# Drosophila melanogaster klar (Klarsicht protein)

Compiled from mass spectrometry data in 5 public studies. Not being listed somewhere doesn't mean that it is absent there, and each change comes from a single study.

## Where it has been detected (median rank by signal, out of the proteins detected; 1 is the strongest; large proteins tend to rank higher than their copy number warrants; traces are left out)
* whole body: rank 2000 of 4300 (2 studies, 720 to 3300)

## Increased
* indirect flight muscles of adult Drosophila melanogaster; salm knockdown vs wild type: 3.9-fold (n=2)

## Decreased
* dissected guts of adult male Drosophila melanogaster; P. entomophila infection (16 h) vs uninfected: 2.4-fold (n=5)
* dissected guts of adult female Drosophila melanogaster; P. entomophila infection (16 h) vs uninfected: 2.5-fold (n=5)

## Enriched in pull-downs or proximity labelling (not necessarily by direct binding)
* DNA pull-downs of in vitro assembled chromatin from Drosophila melanogaster embryo extract incubated with adult head nuclear extract; meta-loop anchor L34_A39 DNA vs control DNA pull-down: 2-fold (n=3)